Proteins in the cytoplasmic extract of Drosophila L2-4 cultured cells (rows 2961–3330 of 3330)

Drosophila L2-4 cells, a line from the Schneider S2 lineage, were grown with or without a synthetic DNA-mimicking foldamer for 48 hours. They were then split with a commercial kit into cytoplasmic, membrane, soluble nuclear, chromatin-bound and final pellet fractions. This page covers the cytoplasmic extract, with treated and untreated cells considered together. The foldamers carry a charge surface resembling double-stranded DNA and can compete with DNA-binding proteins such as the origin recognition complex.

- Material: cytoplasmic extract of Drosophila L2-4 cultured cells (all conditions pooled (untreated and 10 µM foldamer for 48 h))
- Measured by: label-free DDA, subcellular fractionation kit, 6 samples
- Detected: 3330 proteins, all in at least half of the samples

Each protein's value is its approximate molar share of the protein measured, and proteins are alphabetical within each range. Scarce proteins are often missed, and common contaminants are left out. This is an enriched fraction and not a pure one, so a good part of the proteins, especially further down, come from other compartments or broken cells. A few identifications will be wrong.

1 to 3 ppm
- Probable ATP-dependent RNA helicase DDX52 (ais)
- Alpha-1,2-mannosyltransferase Alg9 (Alg9)
- Catenin alpha (alpha-Cat)
- AMP-activated protein kinase alpha subunit, isoform A (AMPKalpha)
- ArfGAP with SH3 domain, ANK repeat and PH domain-containing protein (Asap)
- Asterless (asl)
- OCIA domain-containing protein 1 (asrij)
- Autophagy-related 17, isoform B (Atg17)
- Protein aubergine (aub)
- BcDNA.GH08385 (BcDNA.GH08385)
- RE40923p (BcDNA:RE40923)
- Bestrophin homolog (Best1)
- Uncharacterized protein, isoform B (BEST:LD19244)
- RecQ-like DNA helicase Blm (Blm)
- C11.1, isoform A (c11.1)
- Chromatin assembly factor 1, p180 subunit (Caf1-180)
- Calcium/calmodulin-dependent protein kinase type II alpha chain (CaMKII)
- Caper, isoform A (Caper)
- Cell division cycle 23, isoform A (Cdc23)
- Moesin/ezrin/radixin homolog 1 (Cdep)
- Combgap, isoform F (cg)
- RNase NYN domain-containing protein (CG13588)
- Uncharacterized protein, isoform D (CG1677-RA)
- Probable cytosolic Fe-S cluster assembly factor CG17683 (CG17683)
- Glycosyltransferase 25 family member (CG31915)
- Shootin-1 (CG33111-RA)
- Uncharacterized protein CG4951 (CG4951)
- Probable trafficking protein particle complex subunit 13 homolog (CG4953)
- Uncharacterized protein, isoform B (CG5004-RA)
- Protein SPT2 homolog (CG5815)
- Tetratricopeptide repeat protein 14 homolog (CG6621)
- Nonsense-mediated mRNA decay factor SMG8 (CG6729)
- ATP-dependent RNA helicase (CG6994)
- Vacuolar protein sorting-associated protein 52 homolog (CG7371-RA)
- Probable phosphorylase b kinase regulatory subunit beta (CG8475)
- Chloride channel protein (ClC-b)
- Cricklet (clt)
- Cap-specific mRNA (nucleoside-2'-O-)-methyltransferase 1 (Cmtr1)
- Centrosomin (cnn)
- CCR4-NOT transcription complex subunit 4, isoform L (Cnot4)
- Conserved oligomeric Golgi complex subunit 4 (Cog4)
- Cleavage and polyadenylation specificity factor subunit 1 (Cpsf160)
- Cleavage and polyadenylation specificity factor 73 (Cpsf73)
- Crooked legs, isoform F (crol)
- CMP-sialic acid/UDP-galactose transporter (Csat)
- GH08155p (CT18477)
- Choline transporter-like 1 (Ctl1)
- Probable cytochrome P450 6a17 (Cyp6a17)
- D19A (D19A)
- Endoribonuclease Dcr-1 (Dcr-1)
- Augmin complex subunit dgt3 (dgt3)
- Embryonic polarity protein dorsal (dl)
- DNA methyltransferase 1-associated protein 1 (DMAP1)
- GH25853p (Dmel\CG10132)
- RNA helicase (Dmel\CG10333)
- Spliceosome-associated protein CWC27 homolog (Dmel\CG10907)
- Sister chromatid cohesion protein DCC1 (Dmel\CG11788)
- Nucleolar pre-ribosomal-associated protein 1 (Dmel\CG12499)
- Palmitoyltransferase (Dmel\CG1407)
- FI21838p1 (Dmel\CG14883)
- RE68879p (Dmel\CG17168)
- GH17801p (Dmel\CG17660)
- RE57978p (Dmel\CG18528)
- LD29489p (Dmel\CG1965)
- N-acetyltransferase domain-containing protein 1 (Dmel\CG32163)
- RE15216p (Dmel\CG33217)
- Neugrin (Dmel\CG4553)
- RE45108p (Dmel\CG4611)
- FI05267p (Dmel\CG4822)
- RE11167p (Dmel\CG6686)
- LD12115p (Dmel\CG7289)
- Uncharacterized protein, isoform G (Dmel\CG7518)
- GH01043p (Dmel\CG8064)
- LD16826p (Dmel\CG8569)
- LD21606p (Dmel\CG9114)
- FI12409p (Dmel\CG9123)
- FI09914p (Dmel\CG9175)
- Uncharacterized protein, isoform B (Dmel\CG9667)
- LD27564p (Dmel\CG9986)
- Transcription factor Dp (Dp)
- Caspase-8 (Dredd)
- EG:133E12.4 protein (east)
- alpha-1,2-Mannosidase (Edem1)
- PH and SEC7 domain-containing protein (Efa6)
- EG:100G10.1 protein (EG:100G10.1)
- HEAT repeat-containing protein 6 (EG:34F3.4)
- Histone-lysine N-methyltransferase eggless (egg)
- Protein encore (enc)
- Exocyst complex component 7 (Exo70)
- Pre-mRNA-splicing factor syf1 homolog (fand)
- Female sterile (1) Yb (fs(1)Yb)
- Glycosylphosphatidylinositol anchor attachment 1 (GAA1)
- GTPase activating protein and centrosome-associated, isoform A (GAPcenA)
- RNA helicase (Gem3)
- Golgin-84 (Golgin84)
- Trafficking protein particle complex subunit 11 (gry)
- Probable maleylacetoacetate isomerase 1 (GstZ1)
- RNA helicase (Hlc)
- ABC-type heme transporter ABCB6 (Hmt-1)
- Hormone-sensitive lipase, isoform A (Hsl)
- Heat shock protein 22 (Hsp22)
- HECT-type E3 ubiquitin transferase (HUWE1)
- Iduronate 2-sulfatase (Ids)
- Integrator complex subunit 9 (IntS9)
- Lysine-specific demethylase 5 (Kdm5)
- Transcription factor Ken (ken)
- Protein kibra (kibra)
- Kinesin-like protein (Kif3C)
- FI03293p (kin17)
- Kinesin-like protein at 31E, isoform E (Klp31E)
- FI18195p1 (l(3)76BDm)
- LD30049p (LD30049)
- FI02109p (lincRNA.1023)
- LD33094p (Liprin-alpha)
- Endoplasmic reticulum junction formation protein lunapark (Lnpk)
- Regulator of G-protein signaling loco (loco)
- Longitudinals lacking protein, isoform G (lola)
- EG:BACN32G11.3 protein (Lrpprc2)
- Protein max (Max)
- Solute carrier family 35 member B1 homolog (meigo)
- Misexpression suppressor of ras 3 (MESR3)
- Methionine--tRNA ligase, mitochondrial (MetRS-m)
- Major facilitator superfamily transporter 3 (MFS3)
- Myosin heavy chain-like, isoform F (Mhcl)
- Protein lin-54 homolog (mip120)
- LD18447p (mRF1)
- Large ribosomal subunit protein bL19m (mRpL19)
- Mitochondrial ribosomal protein L21, isoform A (mRpL21)
- Large ribosomal subunit protein uL22m (mRpL22)
- Large ribosomal subunit protein bL32m (mRpL32)
- Zinc finger CCCH domain-containing protein 14 (Nab2)
- NADH dehydrogenase [ubiquinone] flavoprotein 1, mitochondrial (ND-51)
- Negative elongation factor B (NELF-B)
- Transcription-associated protein 1 (Nipped-A)
- Nucleolar complex protein 1 (Noc1)
- Nucleolar complex protein 3 (Noc3)
- FI01826p (Nsun6)
- Nucleoporin Nup188 (Nup188)
- BcDNA.GH02220 (OXA1L)
- Lysophospholipid acyltransferase 6 (oys)
- Adherens junction protein p120 (p120ctn)
- PAN2-PAN3 deadenylation complex subunit PAN3 (PAN3)
- FI17508p1 (Pcif1)
- 5-3 exoribonuclease 1 (pcm)
- Dual 3',5'-cyclic-AMP and -GMP phosphodiesterase 11 (Pde11)
- Eukaryotic translation initiation factor 2-alpha kinase (PEK)
- Protein peste (pes)
- Peroxisomal assembly protein PEX3 (Pex3)
- CDP-diacylglycerol--glycerol-3-phosphate 3-phosphatidyltransferase (PGS1)
- GPI mannosyltransferase 3 (PIG-B)
- Phosphatase 1 nuclear targeting subunit, isoform D (PNUTS)
- FI18256p1 (Pop1)
- Tyrosine-protein phosphatase 69D (Ptp69D)
- Ubiquitin carboxyl-terminal hydrolase puf (puf)
- Ras-related protein Rab-30 (Rab30)
- LD37257p (RAF2)
- Ribonucleoprotein RB97D (Rb97D)
- Rabconnectin-3A (Rbcn-3A)
- Rabconnectin-3B, isoform A (Rbcn-3B)
- GH01794p (Rcd5)
- LD08718p (Regnase-1)
- RALBP1 associated Eps domain containing, isoform B (Reps)
- Telomere-associated protein RIF1 (Rif1)
- Regulatory particle triple-A ATPase 6-related (Rpt6R)
- Non-specific serine/threonine protein kinase (S6kII)
- Spindle assembly abnormal 4 (Sas-4)
- Exocyst complex component 3 (Sec6)
- NADH dehydrogenase (ubiquinone) complex I, assembly factor 6 homolog (sicily)
- NAD-dependent protein deacetylase Sirt2 (Sirt2)
- Phosphatidylinositol 4-phosphate 5-kinase type-1 sktl (sktl)
- Probable peptidoglycan muropeptide transporter SLC46 (SLC46)
- Structural maintenance of chromosomes protein 5 (SMC5)
- LD22662p (SNF4Agamma)
- Protein strawberry notch (sno)
- Paraplegin, isoform A (Spg7)
- Spinophilin, isoform F (Spn)
- Serine protease inhibitor 88Ea (Spn88Ea)
- Protein shuttle craft (stc)
- Stonewall, isoform B (stwl)
- Zinc finger protein su(Hw) (su(Hw))
- Polycomb protein Su(z)12 (Su(z)12)
- Symplekin (Sym)
- Syntaxin-18 (Syx18)
- Transcription initiation factor TFIID subunit 9 (Taf9)
- tRNA (32-2'-O)-methyltransferase regulator THADA (THADA)
- Transmembrane protein 126 (Tmem126)
- TMS1, isoform E (TMS1)
- DNA topoisomerase 1 (Top1)
- Tubulin tyrosine ligase-like 4A, isoform K (TTLL4A)
- E3 ubiquitin-protein ligase UBR1 (Ubr1)
- Probable Ufm1-specific protease 2 (Ufsp2)
- Uncoordinated 115b, isoform B (Unc-115b)
- Netrin receptor unc-5 (unc-5)
- RE04053p (Upf2)
- FI21285p1 (Upf3)
- Unconventional prefoldin RPB5 interactor-like protein (uri)
- Zinc finger protein ush (ush)
- LD20590p (vers)
- Vacuolar protein-sorting-associated protein 36 (Vps36)
- Vacuolar protein sorting-associated protein 39 homolog (Vps39)
- AT11343p (Wrb)
- Zizimin, isoform I (Ziz)

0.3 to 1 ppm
- ATP-dependent chromatin assembly factor large subunit (Acf1)
- Acyl-coenzyme A oxidase (Acox3)
- AarF domain-containing kinase 1 (Adck1)
- GTP:AMP phosphotransferase, mitochondrial (Ak3)
- Ankyrin repeat and LEM domain-containing protein 2 homolog (Ankle2)
- Apolipoprotein lipid transfer particle (Apoltp)
- Protein asunder (Asun)
- Ada2a-containing complex component 3, isoform B (Atac3)
- Autophagy-related 2, isoform A (Atg2)
- Autophagy-related protein 9 (Atg9)
- Sodium-dependent transporter bedraggled (bdg)
- Beag (beag)
- Bonus, isoform D (bon)
- Bromodomain-containing protein homolog (Br140)
- ATP-dependent helicase brm (brm)
- Protein CASC3 (btz)
- NF-kappa-B inhibitor cactus (cact)
- Centromeric protein-C, isoform B (Cenp-C)
- Glutathione S-transferase C-terminal domain-containing protein homolog (CG10428)
- Protein zer-1 homolog (CG12084)
- Uncharacterized protein, isoform B (CG12167)
- Uncharacterized protein, isoform C (CG12945-RB)
- Uncharacterized protein, isoform B (CG12966)
- LD21943p (CG13372)
- Pre-mRNA-splicing factor 38 (CG1622-RA)
- Receptor-mediated endocytosis protein 6 homolog (CG1657)
- WD repeat-containing protein 44 (CG31035)
- Coenzyme Q8 (CG4410)
- MPN domain-containing protein CG4751 (CG4751)
- Probable phosphorylase b kinase regulatory subunit alpha (CG7766)
- Nucleolar MIF4G domain-containing protein 1 homolog (CG9004)
- CWF19-like protein 2 homolog (CG9213)
- Metaxin-1 homolog (CG9393)
- Uncharacterized protein, isoform B (CG9545)
- CENP-meta, isoform F (cmet)
- Homeobox protein cut (ct)
- Cytochrome P450 9c1 (Cyp9c1)
- Augmin complex subunit dgt5 (dgt5)
- Dihydroxyacetone phosphate acyltransferase, isoform A (Dhap-at)
- Dilute class unconventional myosin, isoform C (didum)
- Solute carrier family 12 member 9 (Dmel\CG10413)
- LD19061p (Dmel\CG11178)
- LP01149p (Dmel\CG12237)
- G-patch domain-containing protein (Dmel\CG15561)
- RE34668p (Dmel\CG15611)
- FI05221p (Dmel\CG15814)
- Uncharacterized protein, isoform A (Dmel\CG2186)
- LD35051p (Dmel\CG31637)
- HECT-type E3 ubiquitin transferase (Dmel\CG3356)
- DRIM domain-containing protein (Dmel\CG4554)
- LD29875p (Dmel\CG5742)
- FI19480p1 (Dmel\CG7565)
- Uncharacterized protein, isoform C (Dmel\CG8929)
- Malectin domain-containing protein (Dmel\CG9257)
- SD21513p (Dmel\CG9784)
- Drosha (drosha)
- Tumor necrosis factor family member eiger (egr)
- Eukaryotic translation initiation factor 4G2, isoform A (eIF4G2)
- Protein ELYS homolog (Elys)
- BRCA2-interacting transcriptional repressor EMSY (EMSY)
- Ectopic P granules protein 5 homolog (Epg5)
- DNA-binding protein Ets97D (Ets97D)
- (S)-3-amino-2-methylpropionate transaminase (Gabat)
- Girdin, isoform B (Girdin)
- Rho GTPase-activating protein Graf (Graf)
- Gamma-tubulin complex component 3 (Grip91)
- E3 ubiquitin-protein ligase Hakai (Hakai)
- HEAT repeat-containing protein 5A (Heatr5)
- Helicase 89B, isoform B (Hel89B)
- HP1 and insulator partner protein 1, isoform B (HIPP1)
- Hat-trick, isoform D (htk)
- Integrator complex subunit 3 (IntS3)
- GH11385p (Irc)
- Inwardly rectifying potassium channel 1, isoform C (Irk1)
- JmjC domain-containing histone demethylation protein 1 (Kdm2)
- EG:BACR25B3.9 protein (Klp3A)
- Tetratricopeptide repeat domain 7, isoform B (l(2)k14710)
- Laminin subunit beta-1 (LanB1)
- DNA ligase (lig3)
- LP17136p (LP06294.5prime)
- Lysophosphatidylcholine acyltransferase (LPCAT)
- Guanylate kinase-associated protein mars (mars)
- Mediator of RNA polymerase II transcription subunit 14 (MED14)
- Mekk1, isoform D (Mekk1)
- Integrin alpha-PS1 (mew)
- Mitoferrin (mfrn)
- RING-type E3 ubiquitin transferase (mib2)
- 2,3-bisphosphoglycerate 3-phosphatase (Mipp2)
- LD06441p (mRpS35)
- Muscle-specific protein 300 kDa, isoform G (Msp300)
- LD30602p (mtgo)
- Serine/threonine-protein kinase mTor (mTor)
- Mutagen-sensitive 101 (mus101)
- Myb protein (Myb)
- NADH dehydrogenase [ubiquinone] 1 alpha subcomplex subunit 8 (ND-19)
- Negative elongation factor A (Nelf-A)
- Obelus (obe)
- Precocious dissociation of sisters 5, isoform A (pds5)
- N-acetylgalactosaminyltransferase 6 (Pgant6)
- Probable phenylalanine--tRNA ligase, mitochondrial (PheRS-m)
- 1-phosphatidylinositol 4-kinase (PI4KIIIalpha)
- Piezo-type mechanosensitive ion channel component (Piezo)
- PIH1 domain containing 1, isoform D (Pih1D1)
- Plexin-B (PlexB)
- Pericentrin-like protein, isoform O (Plp)
- DNA-directed RNA polymerase subunit (Polr3A)
- EG:BACH48C10.5 protein (ptr)
- Nuclear factor NF-kappa-B p110 subunit (Rel)
- BcDNA.GH11973 (rgn)
- Rho GTPase activating protein at 18B, isoform C (RhoGAP18B)
- Rlb1 (Rlb1)
- Exosome complex component 10 homolog (Rrp6)
- Regulator of telomere elongation helicase 1 homolog (Rtel1)
- LD34181p (SA1)
- Short Calcium-binding mitochondrial carrier, isoform D (SCaMC)
- Exocyst complex component 2 (Sec5)
- MIP07328p (Sema1b)
- Semaphorin-2A (Sema2a)
- Histone-lysine N-methyltransferase SETD1 (Set1)
- Polycomb protein Sfmbt (Sfmbt)
- NAD-dependent protein deacylase Sirt4 (Sirt4)
- 1-phosphatidylinositol 4,5-bisphosphate phosphodiesterase gamma (sl)
- Titin (sls)
- Pre-mRNA-splicing factor Slu7 (Slu7)
- Smrter, isoform D (Smr)
- Small ovary, isoform A (sov)
- Spc105-related, isoform A (Spc105R)
- FI18193p1 (spdi)
- Survival of motor neuron-related-splicing factor 30 (Spf30)
- Sponge, isoform D (spg)
- Probable ATP-dependent RNA helicase spindle-E (spn-E)
- Su(Var)2-HP2, isoform A (Su(var)2-HP2)
- Supervillin, isoform AE (Svil)
- TATA box-binding protein-associated factor RNA polymerase I subunit B (TAF1B)
- Transcription initiation factor TFIID subunit 4 (Taf4)
- MIP19735p (tapas)
- Teneurin-m (Ten-m)
- Timeout (timeout)
- Protein-tyrosine sulfotransferase (Tpst)
- Ubiquitin carboxyl-terminal hydrolase (Usp20-33)
- Protein virilizer (vir)
- Protein vreteno (vret)
- FI11703p (vtd)
- Telomerase Cajal body protein 1 homolog (WDR79)
- Putative inactive tyrosine-protein kinase Wsck (Wsck)
- DnaJ homolog subfamily C member 22 (wus)
- LD29081p (X11L)
- Protein xmas (xmas)
- DNA repair protein complementing XP-C cells homolog (Xpc)
- Zinc finger CCHC-type containing 7 (Zcchc7)

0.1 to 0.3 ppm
- Arginyl-tRNA synthetase (ArgRS-m)
- Uncharacterized protein, isoform B (Dmel\CG11929)
- Dystrophin, isoforms A/C/F/G/H (Dys)
- Supporter of activation of yellow protein (e(y)3)
- Zinc finger protein hangover (hang)
- Helicase with zinc finger, isoform B (Helz)
- Pcf11 cleavage and polyadenylation factor subunit, isoform E (Inr-a)
- [F-actin]-monooxygenase Mical (Mical)
- Multi sex combs, isoform A (mxc)
- No long nerve cord, isoform F (nolo)
- FI22513p1 (Pdpr)
- Protein partner of snf, isoform A (pps)
- Rab3 GTPase-activating protein non-catalytic subunit (Rab3-GAP)
- Rho GTPase activating protein at 15B, isoform B (RhoGAP15B)
- SET domain binding factor, isoform B (Sbf)
- Protein phosphatase Slingshot (ssh)
- Protein tudor (tud)
- Protein vav (Vav)